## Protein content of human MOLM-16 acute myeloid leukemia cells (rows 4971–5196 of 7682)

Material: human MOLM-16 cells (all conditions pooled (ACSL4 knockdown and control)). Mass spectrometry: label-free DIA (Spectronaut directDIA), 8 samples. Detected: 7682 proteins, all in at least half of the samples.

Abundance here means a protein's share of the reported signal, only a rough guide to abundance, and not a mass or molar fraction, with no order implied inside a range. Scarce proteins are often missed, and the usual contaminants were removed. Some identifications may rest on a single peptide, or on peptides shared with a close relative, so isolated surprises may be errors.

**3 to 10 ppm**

| gene name | accession | description |
| --- | --- | --- |
| ACBD6 | Q9BR61 | Acyl-CoA-binding domain-containing protein 6 |
| ACTL6B | O94805 | Actin-like protein 6B |
| ACTR6 | Q9GZN1 | Actin-related protein 6 |
| AEBP2 | Q6ZN18 | Zinc finger protein AEBP2 |
| AGAP1 | Q9UPQ3 | Arf-GAP with GTPase, ANK repeat and PH domain-containing protein 1 |
| AGPAT2 | O15120 | 1-acyl-sn-glycerol-3-phosphate acyltransferase beta |
| ALKBH1 | Q13686 | Nucleic acid dioxygenase ALKBH1 |
| ALKBH7 | Q9BT30 | Alpha-ketoglutarate-dependent dioxygenase alkB homolog 7, mitochondrial |
| AMBRA1 | Q9C0C7 | Activating molecule in BECN1-regulated autophagy protein 1 |
| APH1A | Q96BI3 | Gamma-secretase subunit APH-1A |
| ARB2A | Q8WUF8 | Cotranscriptional regulator ARB2A |
| ARFGEF2 | Q9Y6D5 | Brefeldin A-inhibited guanine nucleotide-exchange protein 2 |
| ARHGEF10 | O15013 | Rho guanine nucleotide exchange factor 10 |
| ARV1 | Q9H2C2 | Protein ARV1 |
| ASPH | Q12797 | Aspartyl/asparaginyl beta-hydroxylase |
| ATP7A | Q04656 | Copper-transporting ATPase 1 |
| AUH | Q13825 | Methylglutaconyl-CoA hydratase, mitochondrial |
| B4GAT1 | O43505 | Beta-1,4-glucuronyltransferase 1 |
| BABAM1 | Q9NWV8 | BRISC and BRCA1-A complex member 1 |
| BACC1 | Q8IXM2 | BPTF-associated chromatin complex component 1 |
| BAG1 | Q99933 | BAG family molecular chaperone regulator 1 |
| BCORL1 | Q5H9F3 | BCL-6 corepressor-like protein 1 |
| BLOC1S3 | Q6QNY0 | Biogenesis of lysosome-related organelles complex 1 subunit 3 |
| BOLA3 | Q53S33 | BolA-like protein 3 |
| BRMS1 | Q9HCU9 | Breast cancer metastasis-suppressor 1 |
| C2CD2 | Q9Y426 | C2 domain-containing protein 2 |
| C6orf120 | Q7Z4R8 | UPF0669 protein C6orf120 |
| C6orf89 | Q6UWU4 | Bombesin receptor-activated protein C6orf89 |
| CACTIN | Q8WUQ7 | Splicing factor Cactin |
| CDC6 | Q99741 | Cell division control protein 6 homolog |
| CDIPT | O14735 | CDP-diacylglycerol--inositol 3-phosphatidyltransferase |
| CDK16 | Q00536 | Cyclin-dependent kinase 16 |
| CDK5RAP2 | Q96SN8 | CDK5 regulatory subunit-associated protein 2 |
| CEP85 | Q6P2H3 | Centrosomal protein of 85 kDa |
| CERS5 | Q8N5B7 | Ceramide synthase 5 |
| CFI | P05156 | Complement factor I |
| CGAS | Q8N884 | Cyclic GMP-AMP synthase |
| CHAC2 | Q8WUX2 | Glutathione-specific gamma-glutamylcyclotransferase 2 |
| CHD9 | Q3L8U1 | Chromodomain-helicase-DNA-binding protein 9 |
| CHTF8 | P0CG13 | Chromosome transmission fidelity protein 8 homolog |
| CLCN5 | P51795 | H(+)/Cl(-) exchange transporter 5 |
| CNN1 | P51911 | Calponin-1 |
| COX16 | Q9P0S2 | Cytochrome c oxidase assembly protein COX16 homolog, mitochondrial |
| CREG2 | Q8IUH2 | Protein CREG2 |
| CSNK1E | P49674 | Casein kinase I isoform epsilon |
| CTBS | Q01459 | Di-N-acetylchitobiase |
| CUTA | O60888 | Protein CutA |
| CYB5B | O43169 | Cytochrome b5 type B |
| CYP20A1 | Q6UW02 | Cytochrome P450 20A1 |
| DCP2 | Q8IU60 | m7GpppN-mRNA hydrolase |
| DCTPP1 | Q9H773 | dCTP pyrophosphatase 1 |
| DDHD1 | Q8NEL9 | Phospholipase DDHD1 |
| DGKA | P23743 | Diacylglycerol kinase alpha |
| DHX34 | Q14147 | Probable ATP-dependent RNA helicase DHX34 |
| DONSON | Q9NYP3 | Protein downstream neighbor of Son |
| DROSHA | Q9NRR4 | Ribonuclease 3 |
| DTL | Q9NZJ0 | Denticleless protein homolog |
| DUS1L | Q6P1R4 | tRNA-dihydrouridine(16/17) synthase [NAD(P)(+)]-like |
| EDRF1 | Q3B7T1 | Erythroid differentiation-related factor 1 |
| EIF1AD | Q8N9N8 | Probable RNA-binding protein EIF1AD |
| EIF4ENIF1 | Q9NRA8 | Eukaryotic translation initiation factor 4E transporter |
| ENGASE | Q8NFI3 | Cytosolic endo-beta-N-acetylglucosaminidase |
| ENPP4 | Q9Y6X5 | Bis(5'-adenosyl)-triphosphatase ENPP4 |
| ERGIC3 | Q9Y282 | Endoplasmic reticulum-Golgi intermediate compartment protein 3 |
| FAM234A | Q9H0X4 | Protein FAM234A |
| FHIT | P49789 | Bis(5'-adenosyl)-triphosphatase |
| FHL2 | Q14192 | Four and a half LIM domains protein 2 |
| FSAF1 | Q8NDD1 | 40S small subunit processome assembly factor 1 |
| GAB2 | Q9UQC2 | GRB2-associated-binding protein 2 |
| GFM2 | Q969S9 | Ribosome-releasing factor 2, mitochondrial |
| GGA3 | Q9NZ52 | ADP-ribosylation factor-binding protein GGA3 |
| GLT8D1 | Q68CQ7 | Glycosyltransferase 8 domain-containing protein 1 |
| GMEB1 | Q9Y692 | Glucocorticoid modulatory element-binding protein 1 |
| GOLGA5 | Q8TBA6 | Golgin subfamily A member 5 |
| GPALPP1 | Q8IXQ4 | GPALPP motifs-containing protein 1 |
| GPBP1 | Q86WP2 | Vasculin |
| GTPBP2 | Q9BX10 | GTP-binding protein 2 |
| GTPBP3 | Q969Y2 | 5-taurinomethyluridine-[tRNA] synthase subunit GTPB3, mitochondrial |
| HCK | P08631 | Tyrosine-protein kinase HCK |
| HEBP2 | Q9Y5Z4 | Heme-binding protein 2 |
| HELZ | P42694 | Probable helicase with zinc finger domain |
| INPP5B | P32019 | Type II inositol 1,4,5-trisphosphate 5-phosphatase |
| IPO13 | O94829 | Importin-13 |
| IRAK3 | Q9Y616 | Interleukin-1 receptor-associated kinase 3 |
| IRF9 | Q00978 | Interferon regulatory factor 9 |
| JARID2 | Q92833 | Protein Jumonji |
| JPT1 | Q9UK76 | Jupiter microtubule associated homolog 1 |
| KCTD1 | Q719H9 | BTB/POZ domain-containing protein KCTD1 |
| KCTD10 | Q9H3F6 | BTB/POZ domain-containing adapter for CUL3-mediated RhoA degradation protein 3 |
| KCTD5 | Q9NXV2 | BTB/POZ domain-containing protein KCTD5 |
| KIDINS220 | Q9ULH0 | Kinase D-interacting substrate of 220 kDa |
| KMT2A | Q03164 | Histone-lysine N-methyltransferase 2A |
| KYNU | Q16719 | Kynureninase |
| LACTB | P83111 | Serine beta-lactamase-like protein LACTB, mitochondrial |
| LIMS1 | P48059 | LIM and senescent cell antigen-like-containing domain protein 1 |
| LSM5 | Q9Y4Y9 | U6 snRNA-associated Sm-like protein LSm5 |
| MAP1B | P46821 | Microtubule-associated protein 1B |
| MAU2 | Q9Y6X3 | MAU2 chromatid cohesion factor homolog |
| MBD1 | Q9UIS9 | Methyl-CpG-binding domain protein 1 |
| METTL17 | Q9H7H0 | Ribosome assembly protein METTL17, mitochondrial |
| MIA2 | Q96PC5 | Melanoma inhibitory activity protein 2 |
| MPV17 | P39210 | Mitochondrial inner membrane protein Mpv17 |
| MRPL42 | Q9Y6G3 | Large ribosomal subunit protein mL42 |
| MRPL51 | Q4U2R6 | Large ribosomal subunit protein mL51 |
| MSRA | Q9UJ68 | Mitochondrial peptide methionine sulfoxide reductase |
| MT-CO1 | P00395 | Cytochrome c oxidase subunit 1 |
| NAF1 | Q96HR8 | H/ACA ribonucleoprotein complex non-core subunit NAF1 |
| NARF | Q9UHQ1 | Nuclear prelamin A recognition factor |
| NCAPH2 | Q6IBW4 | Condensin-2 complex subunit H2 |
| NDUFA3 | O95167 | NADH dehydrogenase [ubiquinone] 1 alpha subcomplex subunit 3 |
| NDUFS6 | O75380 | NADH dehydrogenase [ubiquinone] iron-sulfur protein 6, mitochondrial |
| NMNAT3 | Q96T66 | Nicotinamide/nicotinic acid mononucleotide adenylyltransferase 3 |
| NMT2 | O60551 | Glycylpeptide N-tetradecanoyltransferase 2 |
| NOL10 | Q9BSC4 | Nucleolar protein 10 |
| NSL1 | Q96IY1 | Kinetochore-associated protein NSL1 homolog |
| NSMAF | Q92636 | Protein FAN |
| NTHL1 | P78549 | Endonuclease III-like protein 1 |
| NUDCD3 | Q8IVD9 | NudC domain-containing protein 3 |
| NXT2 | Q9NPJ8 | NTF2-related export protein 2 |
| OBSL1 | O75147 | Obscurin-like protein 1 |
| OGFOD2 | Q6N063 | 2-oxoglutarate and iron-dependent oxygenase domain-containing protein 2 |
| OIP5 | O43482 | Protein Mis18-beta |
| OSBPL2 | Q9H1P3 | Oxysterol-binding protein-related protein 2 |
| PACC1 | Q9H813 | Proton-activated chloride channel |
| PAPOLG | Q9BWT3 | Poly(A) polymerase gamma |
| PARP9 | Q8IXQ6 | Protein mono-ADP-ribosyltransferase PARP9 |
| PFKFB3 | Q16875 | 6-phosphofructo-2-kinase/fructose-2,6-bisphosphatase 3 |
| PGS1 | Q32NB8 | CDP-diacylglycerol--glycerol-3-phosphate 3-phosphatidyltransferase, mitochondrial |
| PHIP | Q8WWQ0 | PH-interacting protein |
| PI4KB | Q9UBF8 | Phosphatidylinositol 4-kinase beta |
| PIBF1 | Q8WXW3 | Progesterone-induced-blocking factor 1 |
| PIP4P2 | Q8N4L2 | Type 2 phosphatidylinositol 4,5-bisphosphate 4-phosphatase |
| PLEKHA2 | Q9HB19 | Pleckstrin homology domain-containing family A member 2 |
| PLEKHF1 | Q96S99 | Pleckstrin homology domain-containing family F member 1 |
| PPFIBP2 | Q8ND30 | Liprin-beta-2 |
| PPP1R13B | Q96KQ4 | Apoptosis-stimulating of p53 protein 1 |
| PPTC7 | Q8NI37 | Protein phosphatase PTC7 homolog |
| PRKCD | Q05655 | Protein kinase C delta type |
| PTPRG | P23470 | Receptor-type tyrosine-protein phosphatase gamma |
| PYROXD1 | Q8WU10 | Pyridine nucleotide-disulfide oxidoreductase domain-containing protein 1 |
| QRSL1 | Q9H0R6 | Glutamyl-tRNA(Gln) amidotransferase subunit A, mitochondrial |
| RAB24 | Q969Q5 | Ras-related protein Rab-24 |
| RAD18 | Q9NS91 | E3 ubiquitin-protein ligase RAD18 |
| RAD54B | Q9Y620 | DNA repair and recombination protein RAD54B |
| RFTN1 | Q14699 | Raftlin |
| RGP1 | Q92546 | RAB6A-GEF complex partner protein 2 |
| RICTOR | Q6R327 | Rapamycin-insensitive companion of mTOR |
| RPAP2 | Q8IXW5 | Putative RNA polymerase II subunit B1 CTD phosphatase RPAP2 |
| RSBN1 | Q5VWQ0 | Lysine-specific demethylase 9 |
| SASS6 | Q6UVJ0 | Spindle assembly abnormal protein 6 homolog |
| SBNO2 | Q9Y2G9 | Protein strawberry notch homolog 2 |
| SDF2 | Q99470 | Stromal cell-derived factor 2 |
| SDHAF3 | Q9NRP4 | Succinate dehydrogenase assembly factor 3, mitochondrial |
| SEC22A | Q96IW7 | Vesicle-trafficking protein SEC22a |
| SEC24D | O94855 | Protein transport protein Sec24D |
| SEPTIN8 | Q92599 | Septin-8 |
| SHANK3 | Q9BYB0 | SH3 and multiple ankyrin repeat domains protein 3 |
| SIN3B | O75182 | Paired amphipathic helix protein Sin3b |
| SKA1 | Q96BD8 | SKA complex subunit 1 |
| SKP2 | Q13309 | S-phase kinase-associated protein 2 |
| SLC25A26 | Q70HW3 | Mitochondrial S-adenosylmethionine carrier protein |
| SLC25A40 | Q8TBP6 | Mitochondrial glutathione transporter SLC25A40 |
| SLC38A7 | Q9NVC3 | Sodium-coupled neutral amino acid transporter 7 |
| SLC7A11 | Q9UPY5 | Cystine/glutamate transporter |
| SMARCAL1 | Q9NZC9 | SWI/SNF-related matrix-associated actin-dependent regulator of chromatin subfamily A-like protein 1 |
| SMG1 | Q96Q15 | Serine/threonine-protein kinase SMG1 |
| SMG5 | Q9UPR3 | Nonsense-mediated mRNA decay factor SMG5 |
| SMG6 | Q86US8 | Telomerase-binding protein EST1A |
| SOS2 | Q07890 | Son of sevenless homolog 2 |
| SPI1 | P17947 | Transcription factor PU.1 |
| SRGAP2 | O75044 | SLIT-ROBO Rho GTPase-activating protein 2 |
| SSX2IP | Q9Y2D8 | Afadin- and alpha-actinin-binding protein |
| STK11IP | Q8N1F8 | Serine/threonine-protein kinase 11-interacting protein |
| TACC2 | O95359 | Transforming acidic coiled-coil-containing protein 2 |
| TADA1 | Q96BN2 | Transcriptional adapter 1 |
| TBC1D22B | Q9NU19 | TBC1 domain family member 22B |
| TBC1D24 | Q9ULP9 | TBC1 domain family member 24 |
| TDRD3 | Q9H7E2 | Tudor domain-containing protein 3 |
| TFPT | P0C1Z6 | TCF3 fusion partner |
| THEM6 | Q8WUY1 | Protein THEM6 |
| TIMMDC1 | Q9NPL8 | Complex I assembly factor TIMMDC1, mitochondrial |
| TMEM131 | Q92545 | Transmembrane protein 131 |
| TMEM237 | Q96Q45 | Transmembrane protein 237 |
| TMEM30A | Q9NV96 | Cell cycle control protein 50A |
| TMEM38B | Q9NVV0 | Trimeric intracellular cation channel type B |
| TMEM41B | Q5BJD5 | Transmembrane protein 41B |
| TMEM87A | Q8NBN3 | Transmembrane protein 87A |
| TMLHE | Q9NVH6 | Trimethyllysine dioxygenase, mitochondrial |
| TOR1A | O14656 | Torsin-1A |
| TP53INP2 | Q8IXH6 | Tumor protein p53-inducible nuclear protein 2 |
| TPK1 | Q9H3S4 | Thiamine pyrophosphokinase 1 |
| TRAPPC10 | P48553 | Trafficking protein particle complex subunit 10 |
| TRIM58 | Q8NG06 | E3 ubiquitin-protein ligase TRIM58 |
| TRIP11 | Q15643 | Thyroid receptor-interacting protein 11 |
| TUBGCP6 | Q96RT7 | Gamma-tubulin complex component 6 |
| TXN2 | Q99757 | Thioredoxin, mitochondrial |
| UBAC1 | Q9BSL1 | Ubiquitin-associated domain-containing protein 1 |
| UBAC2 | Q8NBM4 | Ubiquitin-associated domain-containing protein 2 |
| UBE2F | Q969M7 | NEDD8-conjugating enzyme UBE2F |
| UBP1 | Q9NZI7 | Upstream-binding protein 1 |
| UBR3 | Q6ZT12 | E3 ubiquitin-protein ligase UBR3 |
| UQCC3 | Q6UW78 | Ubiquinol-cytochrome-c reductase complex assembly factor 3 |
| URM1 | Q9BTM9 | Ubiquitin-related modifier 1 |
| USF2 | Q15853 | Upstream stimulatory factor 2 |
| USP12 | O75317 | Ubiquitin carboxyl-terminal hydrolase 12 |
| UTP6 | Q9NYH9 | U3 small nucleolar RNA-associated protein 6 homolog |
| VANGL1 | Q8TAA9 | Vang-like protein 1 |
| VARS2 | Q5ST30 | Valine--tRNA ligase, mitochondrial |
| WASF1 | Q92558 | Actin-binding protein WASF1 |
| WASHC2C | Q9Y4E1 | WASH complex subunit 2C |
| XPO6 | Q96QU8 | Exportin-6 |
| XPR1 | Q9UBH6 | Solute carrier family 53 member 1 |
| XRCC4 | Q13426 | DNA repair protein XRCC4 |
| YIPF3 | Q9GZM5 | Protein YIPF3 |
| YTHDC1 | Q96MU7 | YTH domain-containing protein 1 |
| YTHDF1 | Q9BYJ9 | YTH domain-containing family protein 1 |
| ZCCHC17 | Q9NP64 | Zinc finger CCHC domain-containing protein 17 |
| ZNF100 | Q8IYN0 | Zinc finger protein 100 |
| ZNF480 | Q8WV37 | Zinc finger protein 480 |
| ZNF557 | Q8N988 | Zinc finger protein 557 |
| ZNF629 | Q9UEG4 | Zinc finger protein 629 |
| ZNF670 | Q9BS34 | Zinc finger protein 670 |
| ZNF761 | Q86XN6 | Zinc finger protein 761 |
| ZNF800 | Q2TB10 | Zinc finger protein 800 |
| ZNF845 | Q96IR2 | Zinc finger protein 845 |
| ZYG11B | Q9C0D3 | Protein zyg-11 homolog B |